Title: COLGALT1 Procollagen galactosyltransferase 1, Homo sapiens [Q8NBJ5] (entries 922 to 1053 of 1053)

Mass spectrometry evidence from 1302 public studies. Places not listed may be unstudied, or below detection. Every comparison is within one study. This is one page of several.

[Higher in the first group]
* signet ring carcinoma cells vs non-cancerous epithelial cells, in laser-microdissected cells from formalin-fixed prostate tissue of a patient with signet ring cell carcinoma: 7.6x (n=3)
* 48 h after enzymatic dissociation vs undissociated monolayer, in human induced pluripotent stem cell-derived retinal pigment epithelium monolayers: 1.4x (n=3)
* palbociclib alone (enlarged) vs palbociclib plus Torin1 for 6 days, in human RPE1 cells arrested in G1 with palbociclib: 1.4x (n=3)
* retinoic acid in 10% FBS for 6 days vs undifferentiated, in human SH-SY5Y neuroblastoma cells: 1.8x (n=3)
* retinoic acid then retinoic acid plus TPA in 10% FBS for 6 days vs undifferentiated, in human SH-SY5Y neuroblastoma cells: 1.8x (n=3)
* retinoic acid then retinoic acid plus TPA in 3% FBS for 6 days vs undifferentiated, in human SH-SY5Y neuroblastoma cells: 1.7x (n=3)
* 500 nM decitabine vs untreated, in human SKOV3-IP1 ovarian cancer cells: 1.6x (n=3)
* 8 days vs 0 min of differentiation, in human pluripotent stem cells differentiating into cerebral organoids: 1.4x (n=4)
* FB23-2 (8 µM, 24 h) vs DMSO, in patient-derived SU-DIPGXIII diffuse midline glioma cells: 2x (n=3)
* oxaliplatin vs untreated, both with OGT knockdown, in human SW620 colorectal cancer cells: 2.8x (n=3)
* chronic vs acute stimulation at day 8, in in vitro stimulated primary human T cells: 1.7x (n=3)
* MVA infection (12 h) vs mock-infected (12 h), in PMA-differentiated human THP-1 macrophages: 1.5x (n=2)
* MVA infection with cytosine arabinoside (12 h) vs mock-infected (12 h), in PMA-differentiated human THP-1 macrophages: 1.5x (n=2)
* IDN-6556 added to TNF plus Smac mimetic (7 h), in culture supernatant of human U937 cells: 2.1x (n=4)

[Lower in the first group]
* 22Rv1 prostate cancer cells vs benign RWPE-1 cells, both in MEM, in human 22Rv1 prostate cancer cells vs human RWPE-1 benign prostate epithelial cells: 1.6x (n=3)
* tunicamycin vs untreated, in parental cells, in human A375 melanoma cells: 2.1x (n=3, technical repeats)
* SARS-CoV-2 infection vs mock, in primary human brain astrocytes cultured from healthy cortical tissue: 1.5x (n=3)
* HIV-1 and SARS-CoV-2 co-infection vs mock, in primary human brain astrocytes cultured from healthy cortical tissue: 1.5x (n=3)
* day 70 vs day 0 of differentiation, in human cerebral organoids derived from stem cells: 1.4x (n=4)
* day 120 vs day 0 of differentiation, in human cerebral organoids derived from stem cells: 1.5x (n=4)
* cortical organoids (IDMA medium) vs undifferentiated iPSCs, in 10-week cortical organoids differentiated from human induced pluripotent stem cells vs human induced pluripotent stem cells (UCLiOO017-A-1 line): 1.5x (n=3)
* cortical organoids (BrainPhys medium) vs undifferentiated iPSCs, in 10-week cortical organoids differentiated from human induced pluripotent stem cells vs human induced pluripotent stem cells (UCLiOO017-A-1 line): 1.9x (n=3)
* 14 days of differentiation (PBS) vs undifferentiated, in human neural stem cells differentiated in culture for 14 days vs human neural stem cells in culture: 2.2x (n=3)
* 30 days of differentiation vs undifferentiated stem cells, in human neocortex-derived neuroepithelial stem cell cultures: 2x (n=3)
* 60 days of differentiation vs undifferentiated stem cells, in human neocortex-derived neuroepithelial stem cell cultures: 2.3x (n=3)
* 90 days of differentiation vs undifferentiated stem cells, in human neocortex-derived neuroepithelial stem cell cultures: 2.4x (n=3)
* 120 days of differentiation vs undifferentiated stem cells, in human neocortex-derived neuroepithelial stem cell cultures: 3.9x (n=2)
* HNF4A DNA-binding domain deletion vs wild type, at day 9, in hepatic progenitor cells (day 9 of differentiation) derived from human embryonic stem cells: 5x (n=4)
* HNF4A DNA-binding domain deletion vs wild type, at day 16, in immature hepatocytes (day 16 of differentiation) derived from human embryonic stem cells: 2.5x (n=4)
* PSTK knockout vs wild type, in human HT-1080 cells: 1.6x (n=5)
* PSTK knockout vs wild type, both treated with BSO, in human HT-1080 cells: 1.7x (n=5)
* 25 µM mitragynine (24 h) vs DMSO vehicle, in human HT-29 colorectal adenocarcinoma cells: 1.6x (n=5)
* 50 µM mitragynine (24 h) vs DMSO vehicle, in human HT-29 colorectal adenocarcinoma cells: 1.7x (n=5)
* day 7 vs day 0 of differentiation, in human imBMEP-A immortalized bone marrow erythroid progenitor cells: 2x (n=8)
* iPSC 201B7 vs parental dermal fibroblasts, in human induced pluripotent stem cells 201B7 vs human dermal fibroblasts HDF1388 in culture: 3.3x (n=3)
* apical-out suspension culture vs Matrigel culture, both in differentiation medium for 6 days, in human jejunal enteroids derived from adult stem cells: 1.9x (n=4)
* differentiation day 2 (48 h) vs proliferating myoblasts (day -1), in immortalized human KM155C25 skeletal muscle satellite cells: 1.4x (n=3)
* differentiation day 3 (72 h) vs proliferating myoblasts (day -1), in immortalized human KM155C25 skeletal muscle satellite cells: 1.4x (n=3)
* day 15 of differentiation vs day 0, wild type, in human LUHMES cells differentiated towards neurons in culture: 1.7x (n=3)
* CL1-5 cell line vs CL1-0 cell line, in membrane proteins from human lung adenocarcinoma cell lines: 5.9x (n=3)
* lung adenocarcinoma vs squamous cell carcinoma, in formalin-fixed paraffin-embedded non-small cell lung cancer tissue: 1.7x (n=14)
* CPYPP (10 µM, 24 h) vs untreated, in human MDA-MB-435 cells: 1.7x (n=2)
* 100 nM crenolanib vs DMSO control, in extracellular vesicles secreted by human MOLM-14 acute myeloid leukemia cells: 1.6x (n=3)
* 10 nM crenolanib plus 50 nM HPI-1 vs DMSO control, in extracellular vesicles secreted by human MOLM-14 acute myeloid leukemia cells: 1.4x (n=3)
* M1 polarization (LPS + IFN-gamma) vs M2 polarization (IL-4 + IL-13), in in vitro polarized macrophages derived from blood monocytes of healthy donors: 1.6x (n=3)
* baicalein vs control, both stimulated with TGF-β1, in human MRC-5 lung fibroblast cells: 1.5x (n=3)
* day 59 duct-like organoids vs day 13 pancreatic progenitors, in pancreatic cells differentiated in vitro from human embryonic stem cell line HUES8: 1.4x (n=3)
* castration-resistant VCaP-CR vs hormone-naive VCaP tumours, in orthotopic tumours from human VCaP prostate cancer cells grown in the prostate of male nude mice: 2.7x (n=3)
* day 3 vs day 0 of neuronal induction, 2D culture, in human ReNcell neural stem cells differentiated into neurons: 1.4x (n=2)
* day 8 vs day 0 of neuronal induction, 2D culture, in human ReNcell neural stem cells differentiated into neurons: 1.8x (n=2)
* 10 µM TBBPA vs DMSO (4 days), in in vitro differentiated human SGBS adipocytes: 1.6x (n=4)
* 10 µM TBBPA vs DMSO (8 days), in in vitro differentiated human SGBS adipocytes: 2.7x (n=4)
* 10 µM TCBPA vs DMSO (8 days), in in vitro differentiated human SGBS adipocytes: 1.8x (n=4)
* differentiated vs undifferentiated, wild type, in human SH-SY5Y neuroblastoma cells: 2.5x (n=3)
* synovial sarcoma vs undifferentiated pleomorphic sarcoma, in formalin-fixed paraffin-embedded soft tissue sarcoma tumours from patients: 1.5x (n=8)
* periprosthetic joint infection vs non-infectious arthroplasty failure, in sonicate fluid from arthroplasty components removed at revision surgery from people: 3.6x (n=24)
* SW620 vs SW480 cells, in human SW620 colorectal adenocarcinoma cells vs human SW480 colorectal adenocarcinoma cells: 1.4x (n=3)
* DON vs untreated, in human U1 promonocytic cells latently infected with HIV-1: 1.3x (n=3)
* 32 °C vs 37 °C in non-silencing control cells, in human U-2 OS osteosarcoma cells: 1.7x (n=4)
* 32 °C vs 37 °C in CPSF6 knockdown cells, in human U-2 OS osteosarcoma cells: 1.7x (n=4)

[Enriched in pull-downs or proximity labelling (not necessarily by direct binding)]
* calnexin-HA pull-down vs untagged-cell pull-down, mock-infected, in anti-HA pull-downs of ER-enriched post-mitochondrial fractions from human A549 cells: 13x (n=6)
* V5-MSR1 pull-down vs V5-EGFP pull-down, both after IFNα, in anti-V5 pull-downs from human A549 cells expressing doxycycline-induced V5-tagged proteins: quantified only in MSR1 IFN (n=3)
* FLAG-PLIN5 pull-down vs FLAG-β-Gal pull-down, in anti-FLAG pull-downs from human AC16 cardiomyocytes: 2.9x (n=3)
* FLAG-PLIN5(Δ461-463) pull-down vs FLAG-β-Gal pull-down, in anti-FLAG pull-downs from human AC16 cardiomyocytes: 2.1x (n=3)
* RP11-433J24.5 microprotein pull-down vs FLAG control, in anti-FLAG pull-downs from human cells expressing FLAG-tagged constructs: quantified only in RP11-433J24.5 bait (n=3)
* 45S rRNA FISH+ labeling vs control, in streptavidin pull-downs of biotinylated proteins from fixed human cultured cells: 2.4x (n=3)
* PHB2-BirA*-Flag pull-down vs BirA*-Flag alone, in streptavidin pull-downs from human cultured cells expressing BirA*-Flag fusions: 4.6x (n=3)
* 2'MOE phosphorothioate SSO pull-down vs beads alone, in streptavidin bead pull-downs from lysates of differentiated human KM571 muscle cells: quantified only in 2'MOE SSO (n=3)
* tcDNA phosphorothioate SSO pull-down vs beads alone, in streptavidin bead pull-downs from lysates of differentiated human KM571 muscle cells: quantified only in tcDNA SSO (n=3)
* tcDNA TSB-C1 pull-down vs beads alone, in streptavidin bead pull-downs from lysates of differentiated human KM571 muscle cells: quantified only in tcDNA TSB-C1 (n=3)
* tcDNA TSB-T3 pull-down vs beads alone, in streptavidin bead pull-downs from lysates of differentiated human KM571 muscle cells: quantified only in tcDNA TSB-T3 (n=3)
* RPAP3 BioID vs EGFP BioID, with FBS, in streptavidin pull-downs of BioID-labelled proteins from human Flp-In T-REx 293 cells: quantified only in RPAP3 FBS (n=3)
* UXT BioID vs EGFP BioID, with FBS, in streptavidin pull-downs of BioID-labelled proteins from human Flp-In T-REx 293 cells: quantified only in UXT FBS (n=3)
* anti-Protrudin immunoprecipitation vs no-antibody control, in immunoprecipitates from DSP-crosslinked human HCT116 cells: 4.8x (n=3)
* EHMT2-BirA*Flag pull-down vs BirA*Flag alone, in streptavidin pull-downs from human HEK293 cells: 8.4x (n=3)
* TMEM192-3xHA vs TMEM192-2xFLAG IP, in TECPR2 mutant cells, in lysosome immunoprecipitations from human 293T cells expressing tagged TMEM192: quantified only in MUT HA LysoIP (n=4)
* LCA5 pull-down vs RAF1 control pull-down, in Cas9 control cells, in Strep/FLAG-tag pull-downs from human HEK293T cells: 2.8x (n=4)
* LCA5 pull-down vs RAF1 control pull-down, in TTC30B knockout cells, in Strep/FLAG-tag pull-downs from human HEK293T cells: 3.3x (n=4)
* LCA5 pull-down vs RAF1 control pull-down, in TTC30A/B double knockout cells, in Strep/FLAG-tag pull-downs from human HEK293T cells: 4.7x (n=4)
* GPER1-APEX2 proximity labelling vs APEX2-NES control, in streptavidin pull-downs of biotinylated proteins from human HEK293T cells transiently expressing APEX2 fusion proteins: 250x (n=3)
* GPER1-APEX2 with estradiol vs APEX2-NES control, in streptavidin pull-downs of biotinylated proteins from human HEK293T cells transiently expressing APEX2 fusion proteins: 230x (n=3)
* MCP-VIRF2-HSF1 pull-down vs unfused MCP pull-down, in anti-FLAG pull-downs from human HEK293T cells expressing dCas9 and a CXCR4-targeting gRNA: 2.2x (n=4)
* ER-tag anti-HA IP vs control-tag IP, in human HEK293T cells expressing EMC3-mScarlet epitope-tag constructs: 72x (n=3)
* PRICKLE3 miniTurboID vs miniTurboID alone, in streptavidin pull-downs of biotinylated proteins from human HEK293 T-REx cells expressing miniTurboID-V5: 3.9x (n=5)
* single-stranded DNA oligomer 035 pull-down vs beads only, in lysates of interferon-treated, differentiated HBV-replicating HepG2H1.3 cells, pulled down with streptavidin beads: quantified only in ssDNA 035 (n=4)
* cZNF292 circRNA probe pull-down vs control probe pull-down, in 2'O-Me RNA antisense affinity purifications from human umbilical vein endothelial cells (HUVEC) lysates: 2.7x (n=8)
* TLR7 probe vs IgG control, in streptavidin pull-downs of cell-surface proximity-labelled human MEL562 melanoma cells: 5.6x (n=3)
* HSP27 immunoprecipitation vs beads-only control, in anti-HSP27 immunoprecipitations from human PNT1A non-malignant prostate epithelial cells: 2.8x (n=3)

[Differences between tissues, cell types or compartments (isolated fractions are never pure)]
* embryonal carcinoma cells vs foreskin fibroblasts, in Homo sapiens: 2.6x lower (n=3)
* primary adipocytes vs stromal vascular fraction, in Homo sapiens: 3.5x lower (n=7)
* immune-enriched vs tumor-enriched cellular neighborhood, in archival FFPE triple-negative breast cancer tissue, laser-microdissected cellular neighborhoods: 2x higher (n=4)
* CAF secretome vs colorectal cancer cell secretome, in Homo sapiens culture medium: 1.5x higher (n=9)
* membrane/organelle fraction vs cytosol, resting cells, in Homo sapiens CD4+ T cells: 3x higher (n=3)
* isolated cerebral vessels vs bulk cortical tissue, in cortical brain tissue of healthy adult humans: 8.4x higher (n=4)
* nucleus vs cytoplasm in mock-infected cells, in Homo sapiens cultured cells: 15x lower (n=4)
* supermeres vs extracellular vesicle pellet, 2D culture, in conditioned medium of human DiFi colorectal cancer cells: quantified only in EV pellet 2D (n=3)
* embryonic stem cells vs foreskin fibroblasts, in Homo sapiens: 11x lower (n=3)
* epithelium overlying fibroblastic foci vs IPF alveoli, in laser-capture microdissected formalin-fixed lung tissue from humans: 3x higher (n=11)
* FOXJ1-positive vs FOXJ1-negative epithelium, in laser-microdissected epithelial cells from human fallopian tube lesions and high-grade serous carcinoma: 1.7x lower (n=25)
* fibroblasts vs embryonic stem cells, in Homo sapiens: 4.7x higher (n=3)
* fibroblasts vs iPSCs, in Homo sapiens: 3.5x higher (n=3)
* foreskin fibroblasts vs H9 embryonic stem cells, in Homo sapiens: 1.8x higher (n=3)
* foreskin fibroblasts vs HS980 embryonic stem cells, in Homo sapiens: 2.5x higher (n=3)
* nuclear vs cytoplasmic fraction, mock-infected, in Homo sapiens foreskin fibroblasts: 2x lower (n=3)
* plasma membrane vs crude membrane in HBMEC/ciB cells, in Homo sapiens HBMEC/ciB cells: 1.9x lower (n=3)
* plasma membrane vs crude membrane in hCMEC/D3 cells, in Homo sapiens hCMEC/D3 cells: 1.7x lower (n=3)
* microsomes vs cell lysate, in human HEK293T cells expressing cleavable epitope-tagged REEP5: 2.3x higher (n=3)
* microsomes vs cell lysate, in human HEK293T cells expressing cleavable epitope-tagged SEC61b: 1.8x higher (n=3)
* hepatic stellate cells vs hepatocytes, in Homo sapiens: 4.6x higher (n=3)
* HT-29 cells vs iPSCs, in Homo sapiens: 2.6x higher (n=3)
* Huh-7 Lunet hepatoma cells vs HEK293 cells, in Homo sapiens: 1.9x higher (n=4)
* HUVECs vs iPSCs, in Homo sapiens: 3.7x higher (n=3)
* hiPS cells vs HEK293 cells, both carrying inducible KRAB-dCas9, in Homo sapiens: 2.6x lower (n=3)
* neurites vs somata, wild-type ZNF804A, in Homo sapiens iPSC-derived cortical neurons: 1.8x lower (n=5)
* KURAMOCHI vs OVSAHO cells, in Homo sapiens: 1.7x lower (n=6)
* KURAMOCHI vs NIHOVCAR3 cells, in Homo sapiens: 3.4x higher (n=6)
* liver sinusoidal endothelial cells vs hepatocytes, in Homo sapiens: 4x higher (n=3)
* MCF-7 vs HEK293 cells, in Homo sapiens: 1.8x lower (n=3)
* MoVes vs small EVs, in extracellular vesicles from human MDA-MB-231 breast cancer cells: 3.4x higher (n=3)
* monocytes vs CD8+ T cells, in Homo sapiens: quantified only in Monocytes (n=4)
* nucleus vs whole cell input, in human neural stem cells: 1.5x lower (n=4)
* nucleus vs cytosol, in human neural stem cells: 1.7x lower (n=4)
* hSYN1::dTomato+ neurons vs SOX2::EGFP+ progenitors at day 40, in Homo sapiens: 1.5x lower (n=3)
* PC3 vs 22RV1 cells, both vehicle controls in full medium, in Homo sapiens: 5.3x higher (n=2)
* RKO cells vs iPSCs, in Homo sapiens: 2x higher (n=3)
* SCC-25 cells vs HSC-6 cells, in Homo sapiens: 2x higher (n=3)
* fibroblast-like synoviocytes vs mesenchymal stromal cells, in Homo sapiens: 2.3x lower (n=5)
* extracellular vesicles vs whole cell lysate, in Homo sapiens trophectoderm stem cells: 2.3x lower (n=6)
* whole adipose tissue vs stromal vascular fraction, in Homo sapiens: 2.6x lower (n=7)

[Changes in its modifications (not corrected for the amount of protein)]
* K479 acetylation (Q8NBJ5): MS-275 (3 µM, 24 h) vs untreated, in human HAP1 cells: 1.6x higher (n=3)
* S612 phosphorylation (Q8NBJ5): 10% serum (10 min) vs untreated, in human HepG2 cells: 1.8x higher (n=4)
* S616 phosphorylation (Q8NBJ5): M2a (M-CSF, then IL-4 and IL-13) vs M1 (GM-CSF, then LPS and IFN-γ), in primary human monocyte-derived macrophages differentiated in vitro from blood CD14+ monocytes: 10x lower (n=4)